== Pseudobacteroides cellulosolvens secreted protein fraction (peak II): microcrystalline cellulose versus cellobiose growth ==

Pseudobacteroides cellulosolvens secretes cellulosomes, complexes of carbohydrate-degrading enzymes anchored by cohesin–dockerin binding to scaffoldin proteins. Cultures grown on microcrystalline cellulose (Avicel) were compared with cultures grown on cellobiose. The sample in each case was the second high-molecular-weight gel filtration peak of concentrated stationary-phase culture supernatant.

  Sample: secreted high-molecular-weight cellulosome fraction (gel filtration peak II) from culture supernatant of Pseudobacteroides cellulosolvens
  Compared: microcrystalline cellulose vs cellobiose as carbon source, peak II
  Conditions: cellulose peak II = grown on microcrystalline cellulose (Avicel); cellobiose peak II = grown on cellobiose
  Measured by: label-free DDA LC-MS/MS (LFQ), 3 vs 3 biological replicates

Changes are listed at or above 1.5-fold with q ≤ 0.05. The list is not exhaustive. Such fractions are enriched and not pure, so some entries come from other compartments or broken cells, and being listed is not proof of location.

Of 1059 proteins tested, 149 were higher and 107 lower in “cellulose peak II” than in “cellobiose peak II”.

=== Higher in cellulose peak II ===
Bccel_4446 (Extracellular solute-binding protein family 1) [A0A0L6JUR9]: 41-fold; Bccel_0839 (Dockerin type 1 protein) [A0A0L6JIL1]: 30-fold; Bccel_2491 (Mannan endo-1,4-beta-mannosidase) [A0A0L6JN62]: 28-fold; Bccel_5862 (Uncharacterized protein) [A0A0L6JXK3]: 28-fold; Bccel_2492 (Mannan endo-1,4-beta-mannosidase, Cellulase) [A0A0L6JN81]: 27-fold; Bccel_5726 (S-layer domain-containing protein) [A0A0L6JX67]: 21-fold; Bccel_5586 (M6 family metalloprotease domain protein) [A0A0L6JWS8]: 21-fold; Bccel_1242 (Spore coat protein CotH) [A0A0L6JKS5]: 18-fold; Bccel_1402 (von Willebrand factor type A) [A0A0L6JK50]: 16-fold; Bccel_1393 (Cellulosome anchoring protein cohesin region) [A0A0L6JJS3]: 12-fold; Bccel_1427 (Thermitase) [A0A0L6JK76]: 12-fold; Bccel_5721 (Uncharacterized protein) [A0A0L6JX63]: 12-fold; Bccel_1929 (Leucine rich repeat 4) [A0A0L6JLL9]: 12-fold; Bccel_2552 (BAAT/Acyl-CoA thioester hydrolase) [A0A0L6JN91]: 10-fold; Bccel_5861 (Uncharacterized protein) [A0A0L6JXJ8]: 10-fold; Bccel_0800 (Di-glucose binding within endoplasmic reticulum) [A0A0L6JII6]: 10-fold; Bccel_2732 (Cellulose 1,4-beta-cellobiosidase) [A0A0L6JNQ3]: 8.7-fold; Bccel_3562 (Dockerin domain-containing protein) [A0A0L6JR86]: 8.6-fold.
Bccel_5797 (Uncharacterized protein) [A0A0L6JYH8]: 8.3-fold; Bccel_5508 (Cellulase) [A0A0L6JWL1]: 7.5-fold; Bccel_0652 (S-layer domain-containing protein) [A0A0L6JIW8]: 7.5-fold; Bccel_1192 (Dockerin domain-containing protein) [A0A0L6JKM7]: 7.1-fold; Bccel_1277 (Cytochrome c domain-containing protein) [A0A0L6JJU3]: 6.9-fold; Bccel_2277 (Cellulosome anchoring protein cohesin region) [A0A0L6JNR4]: 6.8-fold; Bccel_2733 (Glucanase) [A0A0L6JQ05]: 6.6-fold; Bccel_5387 (Peptidase M4 thermolysin) [A0A0L6JWX8]: 6.5-fold; Bccel_1765 (RHS repeat-associated core domain containing protein-containing protein) [A0A0L6JL77]: 6.4-fold; Bccel_1239 (Membrane-anchored protein) [A0A0L6JJP2]: 6.4-fold; Bccel_2735 (Cellulose 1,4-beta-cellobiosidase) [A0A0L6JNV4]: 6.3-fold; Bccel_1467 (PKD domain containing protein) [A0A0L6JKD3]: 6.3-fold; Bccel_0923 (Leucine rich repeat 5) [A0A0L6JIY7]: 6-fold; Bccel_1250 (Mannan endo-1,4-beta-mannosidase) [A0A0L6JJS2]: 5.9-fold; Bccel_5539 (Dockerin domain-containing protein) [A0A0L6JXV2]: 5.8-fold; Bccel_5172 (Regulator of chromosome condensation RCC1) [A0A0L6JWA1]: 5.7-fold; Bccel_4009 (Glycoside hydrolase family 3 domain protein) [A0A0L6JSQ8]: 5.5-fold; Bccel_0895 (Cellulose 1,4-beta-cellobiosidase) [Q6UB36]: 5.4-fold.
Bccel_1985 (PKD domain containing protein) [A0A0L6JLW5]: 5.4-fold; Bccel_2332 (Beta and gamma crystallin) [A0A0L6JNX1]: 5-fold; Bccel_4869 (Regulator of chromosome condensation RCC1) [A0A0L6JVC1]: 5-fold; Bccel_5537 (Rhodanese-like protein) [A0A0L6JXG9]: 4.8-fold; Bccel_0468 (Endo-1,3(4)-beta-glucanase) [A0A0L6JHA5]: 4.8-fold; Bccel_1227 (Spore coat protein CotH) [A0A0L6JKQ8]: 4.7-fold; Bccel_0991 (Glycoside hydrolase family 5) [A0A0L6JIR4]: 4.7-fold; Bccel_5625 (Spore coat protein CotH) [A0A0L6JXQ0]: 4.6-fold; Bccel_4443 (AB hydrolase-1 domain-containing protein) [A0A0L6JTW3]: 4.5-fold; Bccel_1292 (S-layer domain-containing protein) [A0A0L6JJV6]: 4.5-fold; Bccel_1896 (Endoglucanase) [A0A0L6JLD0]: 4.5-fold; Bccel_0274 (PemK family protein) [A0A0L6JHP8]: 4.3-fold; Bccel_3733 (Beta-xylanase) [A0A0L6JRS4]: 4.2-fold; Bccel_1798 (Dockerin domain-containing protein) [A0A0L6JLB4]: 4-fold; Bccel_2734 (Glycoside hydrolase family 9) [A0A0L6JNV8]: 4-fold; Bccel_5171 (Dockerin domain-containing protein) [A0A0L6JVZ4]: 3.9-fold; Bccel_1823 (Pentapeptide repeat protein) [A0A0L6JLD4]: 3.8-fold; Bccel_0526 (Transglutaminase domain-containing protein) [A0A0L6JHS5]: 3.8-fold.
Bccel_4166 (Coagulation factor 5/8 type domain protein) [A0A0L6JTZ3]: 3.8-fold; Bccel_1330 (Endoglucanase) [A0A0L6JK23]: 3.6-fold; Bccel_0922 (Spore coat protein CotH) [A0A0L6JJW6]: 3.6-fold; Bccel_0787 (Gingipain domain-containing protein) [A0A0L6JJC6]: 3.6-fold; Bccel_0690 (Glycoside hydrolase family 8) [A0A0L6JI86]: 3.6-fold; Bccel_4452 (Leucine rich repeat 5) [A0A0L6JTN0]: 3.6-fold; Bccel_1293 (Leucine-rich repeat-containing protein) [A0A0L6JJH4]: 3.5-fold; Bccel_4055 (Dockerin domain-containing protein) [A0A0L6JSH6]: 3.5-fold; Bccel_3097 (Alpha-N-arabinofuranosidase) [A0A0L6JPR1]: 3.5-fold; Bccel_2601 (Flagellar basal body protein) [A0A0L6JNM1]: 3.5-fold; Bccel_3216 (RHS repeat-associated core domain containing protein-containing protein) [A0A0L6JQH7]: 3.5-fold; Bccel_0535 (Spore coat protein CotH) [A0A0L6JHT7]: 3.5-fold; Bccel_1660 (Metallophosphoesterase) [A0A0L6JL01]: 3.5-fold; ffh (Signal recognition particle protein) [A0A0L6JIX9]: 3.4-fold; Bccel_5216 (Cellulose 1,4-beta-cellobiosidase) [A0A0L6JW36]: 3.3-fold; Bccel_3151 (Parallel beta-helix repeat containing protein) [A0A0L6JQB5]: 3.3-fold; Bccel_4963 (Proteinase inhibitor I42, chagasin) [A0A0L6JVD6]: 3.3-fold; Bccel_2645 (EF-hand domain-containing protein) [A0A0L6JNN4]: 3.3-fold.
Bccel_3757 (Uncharacterized protein) [A0A0L6JRS1]: 3.3-fold; Bccel_5734 (Gp5/Type VI secretion system Vgr protein OB-fold domain-containing protein) [A0A0L6JXI0]: 3.2-fold; Bccel_3301 (PfkB domain protein) [A0A0L6JQQ9]: 3.2-fold; Bccel_5626 (Spore coat protein CotH) [A0A0L6JWW0]: 3.2-fold; Bccel_5515 (RHS repeat-associated core domain containing protein-containing protein) [A0A0L6JWM3]: 3.2-fold; Bccel_0909 (Endoglucanase) [A0A0L6JIS7]: 3.2-fold; Bccel_5402 (Thermitase) [A0A0L6JWZ5]: 3.1-fold; Bccel_1254 (Carbohydrate binding family 6) [A0A0L6JJQ6]: 3.1-fold; Bccel_1363 (PKD domain containing protein) [A0A0L6JJP5]: 3-fold; Bccel_1199 (Endoglucanase) [A0A0L6JJK6]: 3-fold; Bccel_1468 (Fibronectin type III domain protein) [A0A0L6JK16]: 3-fold; Bccel_1286 (Dockerin domain-containing protein) [A0A0L6JJT5]: 3-fold; Bccel_4972 (Dockerin domain-containing protein) [A0A0L6JV61]: 3-fold; Bccel_0386 (Glycoside hydrolase family 5) [A0A0L6JHC8]: 2.9-fold; Bccel_5401 (Carbohydrate binding family 6) [A0A0L6JWJ9]: 2.9-fold; Bccel_3435 (Dockerin domain-containing protein) [A0A0L6JQP5]: 2.9-fold; Bccel_3616 (Cellulose 1,4-beta-cellobiosidase) [A0A0L6JSE9]: 2.9-fold; Bccel_0881 (Cellulase) [A0A0L6JID5]: 2.9-fold.
Bccel_1632 (Beta-xylanase) [A0A0L6JKT3]: 2.9-fold; Bccel_1364 (Regulator of chromosome condensation RCC1) [A0A0L6JL38]: 2.8-fold; Bccel_3230 (Dockerin type 1 protein) [A0A0L6JQ93]: 2.8-fold; Bccel_5631 (Uncharacterized protein) [A0A0L6JWX3]: 2.8-fold; Bccel_0908 (S-layer domain-containing protein) [A0A0L6JIX7]: 2.8-fold; Bccel_0913 (Dockerin domain-containing protein) [A0A0L6JIY1]: 2.8-fold; Bccel_2493 (Spore coat protein CotH) [A0A0L6JNC3]: 2.7-fold; Bccel_0651 (DUF7507 domain-containing protein) [A0A0L6JHR0]: 2.7-fold; Bccel_1365 (Regulator of chromosome condensation RCC1) [A0A0L6JK59]: 2.7-fold; Bccel_0992 (Endoglucanase) [A0A0L6JK47]: 2.7-fold; Bccel_3479 (Prepilin-type N-terminal cleavage/methylation domain-containing protein) [A0A0L6JRA9]: 2.6-fold; Bccel_2557 (Glucanase) [A0A0L6JN98]: 2.6-fold; Bccel_0866 (Dockerin domain-containing protein) [A0A0L6JIC0]: 2.6-fold; Bccel_1260 (Endo-1,4-beta-xylanase) [A0A0L6JJW3]: 2.6-fold; Bccel_4177 (Glucuronoarabinoxylan endo-1,4-beta-xylanase) [A0A0L6JSW0]: 2.5-fold; Bccel_0917 (Mannan endo-1,4-beta-mannosidase) [A0A0L6JJV7]: 2.5-fold; Bccel_0290 (Cellulase) [A0A0L6JH33]: 2.5-fold; Bccel_2015 (Glycerophosphoryl diester phosphodiesterase) [A0A0L6JLY5]: 2.4-fold.
Bccel_3613 (Cellulose 1,4-beta-cellobiosidase) [A0A0L6JRD3]: 2.4-fold; Bccel_5541 (Glycoside hydrolase family 30) [A0A0L6JX11]: 2.4-fold; Bccel_3615 (Glucanase) [A0A0L6JR75]: 2.4-fold; Bccel_4722 (Peptidase) [A0A0L6JUF0]: 2.4-fold; Bccel_1820 (Leucine rich repeat 5) [A0A0L6JLD2]: 2.4-fold; Bccel_4897 (Proteinase inhibitor I42, chagasin) [A0A0L6JUW6]: 2.4-fold; Bccel_1485 (Endoglucanase) [A0A0L6JKJ4]: 2.4-fold; Bccel_4718 (Cellulose 1,4-beta-cellobiosidase) [A0A0L6JUQ4]: 2.4-fold; Bccel_4707 (S-layer domain-containing protein) [A0A0L6JUD5]: 2.4-fold; Bccel_1216 (Coagulation factor 5/8 type domain protein) [A0A0L6JJA2]: 2.3-fold; Bccel_2050 (Cellulosome anchoring protein cohesin region) [A0A0L6JM16]: 2.3-fold; Bccel_3064 (Beta-xylanase) [A0A0L6JPT6]: 2.3-fold; Bccel_0513 (Gingipain R) [A0A0L6JHE3]: 2.3-fold; Bccel_5400 (Cellulosome anchoring protein cohesin region) [A0A0L6JWA2]: 2.2-fold; Bccel_0497 (Arabinogalactan endo-beta-1,4-galactanase) [A0A0L6JHR3]: 2.2-fold; Bccel_3834 (Endoglucanase) [A0A0L6JS69]: 2.2-fold; Bccel_0490 (Carbohydrate-binding CenC domain protein) [A0A0L6JHP4]: 2.2-fold; Bccel_5635 (Dockerin domain-containing protein) [A0A0L6JXR6]: 2.2-fold.
Bccel_2300 (Dockerin domain-containing protein) [A0A0L6JMP4]: 2.2-fold; Bccel_4152 (Pectate lyase/Amb allergen) [A0A0L6JST6]: 2.2-fold; Bccel_2753 (Cellulose 1,4-beta-cellobiosidase) [A0A0L6JQ26]: 2.2-fold; Bccel_2454 (Glycoside hydrolase family 18) [A0A0L6JMZ4]: 2.2-fold; Bccel_0520 (Cellulase) [A0A0L6JHS2]: 2-fold; Bccel_1366 (Regulator of chromosome condensation RCC1) [A0A0L6JK03]: 2-fold; Bccel_2462 (Lipolytic protein G-D-S-L family) [A0A0L6JN60]: 2-fold; Bccel_2823 (Glucanase) [A0A0L6JQB0]: 2-fold; Bccel_0528 (Copper amine oxidase-like domain-containing protein) [A0A0L6JHF8]: 2-fold; Bccel_1486 (Beta-xylanase) [A0A0L6JKD1]: 1.9-fold; Bccel_3943 (Glycoside hydrolase family 5) [A0A0L6JSI4]: 1.9-fold; Bccel_5748 (Gp5/Type VI secretion system Vgr protein OB-fold domain-containing protein) [A0A0L6JX87]: 1.9-fold; Bccel_1843 (Two component regulator three Y domain-containing protein) [A0A0L6JLE5]: 1.9-fold; Bccel_5740 (Membrane-associated protease 1) [A0A0L6JY34]: 1.8-fold; Bccel_3813 (Glucanase) [A0A0L6JS26]: 1.5-fold.

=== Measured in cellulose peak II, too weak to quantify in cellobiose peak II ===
Bccel_1688 (Long-chain-fatty-acid--CoA ligase) [A0A0L6JKR7]: 3/3 replicates; Bccel_2128 (Extracellular solute-binding protein family 1) [A0A0L6JM83]: 3/3 replicates; Bccel_1685 (Carboxymuconolactone decarboxylase) [A0A0L6JL20]: 3/3 replicates; Bccel_3294 (Extracellular solute-binding protein family 1) [A0A0L6JQF5]: 3/3 replicates; Bccel_4939 (Uncharacterized protein) [A0A0L6JVJ9]: 3/3 replicates; Bccel_2746 (Translation elongation factor G) [A0A0L6JP44]: 3/3 replicates; Bccel_1403 (S-layer domain-containing protein) [A0A0L6JJT3]: 3/3 replicates; Bccel_3095 (Beta-xylanase) [A0A0L6JPW0]: 3/3 replicates.

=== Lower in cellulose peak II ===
rplW (50S ribosomal protein L23) [A0A0L6JNB5]: 96-fold; Bccel_3838 (Histone family protein DNA-binding protein) [A0A0L6JS64]: 68-fold; rplL (50S ribosomal protein L7/L12) [A0A0L6JTI8]: 32-fold; Bccel_4859 (Uncharacterized protein) [A0A0L6JVA9]: 25-fold; rpsG (30S ribosomal protein S7) [A0A0L6JTI2]: 25-fold; argG (Argininosuccinate synthase) [A0A0L6JRF6]: 24-fold; Bccel_3377 (Signal peptidase I) [A0A0L6JQJ0]: 24-fold; rplE (50S ribosomal protein L5) [A0A0L6JNA6]: 18-fold; rpsR (30S ribosomal protein S18) [A0A0L6JSF2]: 18-fold; rplM (50S ribosomal protein L13) [A0A0L6JNC8]: 17-fold; Bccel_0156 (Sporulation protein YtfJ) [A0A0L6JGQ9]: 16-fold; Bccel_0128 (Pyruvate/ketoisovalerate oxidoreductase) [A0A0L6JG72]: 16-fold; rplD (50S ribosomal protein L4) [A0A0L6JNF2]: 14-fold; rplT (50S ribosomal protein L20) [A0A0L6JR24]: 13-fold; groS (10 kDa chaperonin) [A0A0L6JST9]: 12-fold; rplA (50S ribosomal protein L1) [A0A0L6JTX8]: 11-fold; Bccel_1389 (Aconitate hydratase domain-containing protein) [A0A0L6JL62]: 11-fold; nusA (Transcription termination/antitermination protein NusA) [A0A0L6JGT8]: 11-fold; rplK (50S ribosomal protein L11) [A0A0L6JTF9]: 9.5-fold; frr (Ribosome-recycling factor) [A0A0L6JHF4]: 9-fold; argB (Acetylglutamate kinase) [A0A0L6JNG8]: 8-fold; rpmF (50S ribosomal protein L32) [A0A0L6JJW4]: 8-fold; Bccel_2423 (Transcriptional regulator, AbrB family) [A0A0L6JN34]: 7.8-fold; rpsQ (30S ribosomal protein S17) [A0A0L6JPG8]: 7.7-fold.
rplC (50S ribosomal protein L3) [A0A0L6JN79]: 7.4-fold; Bccel_3316 (Sulfate adenylyltransferase subunit 1) [A0A0L6JQR9]: 7.1-fold; Bccel_2613 (Cold-shock DNA-binding domain protein) [A0A0L6JPN8]: 6.8-fold; Bccel_2337 (Aconitate hydratase) [A0A0L6JNX6]: 6.7-fold; serS (Serine--tRNA ligase) [A0A0L6JV80]: 6.4-fold; rpsM (30S ribosomal protein S13) [A0A0L6JN61]: 6.2-fold; rplV (50S ribosomal protein L22) [A0A0L6JN75]: 6.1-fold; rplB (50S ribosomal protein L2) [A0A0L6JN93]: 6.1-fold; Bccel_2282 (Ferredoxin) [A0A0L6JNR7]: 6-fold; adk (Adenylate kinase) [A0A0L6JN65]: 5.9-fold; Bccel_5208 (Copper amine oxidase-like domain-containing protein) [A0A0L6JVN9]: 5.9-fold; carA (Carbamoyl-phosphate synthase small chain) [A0A0L6JKV8]: 5.8-fold; infB (Translation initiation factor IF-2) [A0A0L6JGS3]: 5.7-fold; ribB (3,4-dihydroxy-2-butanone 4-phosphate synthase) [A0A0L6JRL8]: 5.6-fold; rpsD (30S ribosomal protein S4) [A0A0L6JN92]: 5.4-fold; nusG (Transcription termination/antitermination protein NusG) [A0A0L6JUN5]: 5.4-fold; Bccel_1300 (Malonyl CoA-acyl carrier protein transacylase) [A0A0L6JJZ8]: 5.4-fold; rpsI (30S ribosomal protein S9) [A0A0L6JN86]: 5.3-fold; Bccel_0337 (NLP/P60 protein) [A0A0L6JH87]: 5.3-fold; pheS (Phenylalanine--tRNA ligase alpha subunit) [A0A0L6JR55]: 5.2-fold; ftsY (Signal recognition particle receptor FtsY) [A0A0L6JJ51]: 5.2-fold; recA (Protein RecA) [A0A0L6JK85]: 5.1-fold; Bccel_3033 (SpoVG family protein) [A0A0L6JQX2]: 5.1-fold; ldh (L-lactate dehydrogenase) [A0A0L6JUR5]: 4.6-fold.
gyrB (DNA gyrase subunit B) [A0A0L6JVW2]: 4.6-fold; Bccel_3490 (Glutamate synthase (Ferredoxin)) [A0A0L6JQX0]: 4.5-fold; aroB (3-dehydroquinate synthase) [A0A0L6JLP4]: 4.4-fold; rplP (50S ribosomal protein L16) [A0A0L6JNB1]: 4.4-fold; Bccel_0484 (Phospho-2-dehydro-3-deoxyheptonate aldolase) [A0A0L6JIF0]: 4.2-fold; rpsC (30S ribosomal protein S3) [A0A0L6JNE9]: 4.1-fold; Bccel_4701 (Secretion protein HlyD family protein) [A0A0L6JVG5]: 4-fold; Bccel_1475 (Biotin/lipoyl attachment domain-containing protein) [A0A0L6JKI3]: 4-fold; rpmG (50S ribosomal protein L33) [A0A0L6JTT1]: 3.9-fold; Bccel_1502 (Acetolactate synthase) [A0A0L6JKG1]: 3.8-fold; Bccel_5604 (UTP--glucose-1-phosphate uridylyltransferase) [A0A0L6JX65]: 3.7-fold; upp (Uracil phosphoribosyltransferase) [A0A0L6JRQ3]: 3.7-fold; purM (Phosphoribosylformylglycinamidine cyclo-ligase) [A0A0L6JMI4]: 3.6-fold; pyrG (CTP synthase) [A0A0L6JWY1]: 3.5-fold; Bccel_1297 (3-oxoacyl-[acyl-carrier-protein] synthase 2) [A0A0L6JJW1]: 3.4-fold; metK (S-adenosylmethionine synthase) [A0A0L6JSC9]: 3.3-fold; rpsB (30S ribosomal protein S2) [A0A0L6JGR4]: 3.3-fold; Bccel_0987 (NADH dehydrogenase (Ubiquinone) 24 kDa subunit) [A0A0L6JK43]: 3.3-fold; lysA (Diaminopimelate decarboxylase) [A0A0L6JGR1]: 3.2-fold; glmM (Phosphoglucosamine mutase) [A0A0L6JR78]: 3-fold; Bccel_3997 (Transcriptional repressor, LexA family) [A0A0L6JSF8]: 3-fold; panB (3-methyl-2-oxobutanoate hydroxymethyltransferase) [A0A0L6JI84]: 3-fold; Bccel_2742 (ATPase AAA-2 domain protein) [A0A0L6JNR0]: 2.9-fold; folD (Bifunctional protein FolD) [A0A0L6JHD5]: 2.9-fold.
dnaK (Chaperone protein DnaK) [A0A0L6JLZ7]: 2.9-fold; rpmB (50S ribosomal protein L28) [A0A0L6JL94]: 2.8-fold; Bccel_4537 (Phosphodiester glycosidase domain-containing protein) [A0A0L6JTY2]: 2.8-fold; lysS (Lysine--tRNA ligase) [A0A0L6JN30]: 2.7-fold; carB (Carbamoyl-phosphate synthase large chain) [A0A0L6JL29]: 2.7-fold; Bccel_3755 (Glyceraldehyde-3-phosphate dehydrogenase) [A0A0L6JRL3]: 2.7-fold; Bccel_0294 (NUDIX hydrolase) [A0A0L6JHS1]: 2.6-fold; Bccel_0979 (Aldehyde-alcohol dehydrogenase) [A0A0L6JJ09]: 2.6-fold; tuf (Elongation factor Tu) [A0A0L6JTF0]: 2.6-fold; pheT (Phenylalanine--tRNA ligase beta subunit) [A0A0L6JRG2]: 2.6-fold; Bccel_1922 (Copper amine oxidase-like domain-containing protein) [A0A0L6JMQ0]: 2.5-fold; Bccel_2501 (Glucokinase, ROK family) [A0A0L6JN69]: 2.4-fold; Bccel_2290 (Copper amine oxidase-like domain-containing protein) [A0A0L6JMN5]: 2.4-fold; Bccel_1814 (PDZ/DHR/GLGF domain protein) [A0A0L6JLA0]: 2.4-fold; Bccel_2490 (Ribonucleoside-diphosphate reductase, adenosylcobalamin-dependent) [A0A0L6JPE0]: 2.3-fold; alaS (Alanine--tRNA ligase) [A0A0L6JQY2]: 2.3-fold; asnA (Aspartate--ammonia ligase) [A0A0L6JLJ2]: 2.2-fold; glyQS (Glycine--tRNA ligase) [A0A0L6JLT6]: 2.2-fold; tyrS (Tyrosine--tRNA ligase) [A0A0L6JNQ7]: 2.1-fold; Bccel_1322 (Aminotransferase) [A0A0L6JJY2]: 2.1-fold; Bccel_2019 (O-acetylhomoserine/O-acetylserine sulfhydrylase) [A0A0L6JLW4]: 2-fold; glyA (Serine hydroxymethyltransferase) [A0A0L6JK74]: 1.9-fold.

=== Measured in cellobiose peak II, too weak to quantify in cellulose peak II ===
rplU (50S ribosomal protein L21) [A0A0L6JRP2]: 3/3 replicates; Bccel_1096 (Intracellular proteinase inhibitor) [A0A0L6JIZ5]: 3/3 replicates; rpsH (30S ribosomal protein S8) [A0A0L6JN84]: 3/3 replicates; Bccel_4511 (RNA methyltransferase, TrmH family, group 3) [A0A0L6JV05]: 3/3 replicates; rpmI (50S ribosomal protein L35) [A0A0L6JR16]: 3/3 replicates; rpmE (50S ribosomal protein L31) [A0A0L6JXR8]: 3/3 replicates; Bccel_1668 (Copper amine oxidase-like domain-containing protein) [A0A0L6JKP4]: 3/3 replicates; Bccel_0158 (Anti-sigma-W factor RsiW) [A0A0L6JG98]: 3/3 replicates; Bccel_3476 (Uncharacterized protein) [A0A0L6JS49]: 3/3 replicates; Bccel_1111 (Beta-lactamase domain protein) [A0A0L6JJ08]: 3/3 replicates; Bccel_4928 (dTDP-4-dehydrorhamnose reductase) [A0A0L6JV97]: 3/3 replicates.
Bccel_5603 (Beta-xylanase) [A0A0L6JWU8]: 3/3 replicates; Bccel_4949 (UPF0291 protein Bccel_4949) [A0A0L6JVL1]: 3/3 replicates.

On cellulose, extracellular solute-binding proteins, mannanases, dockerin proteins, cellobiosidases, S-layer proteins and secreted proteases rise. The decreases are dominated by ribosomal proteins, a histone-like DNA-binding protein and other cytoplasmic proteins. Because the cellobiose peak II fraction carries much intracellular material, probably from lysed cells, those decreases should not be read as reduced synthesis.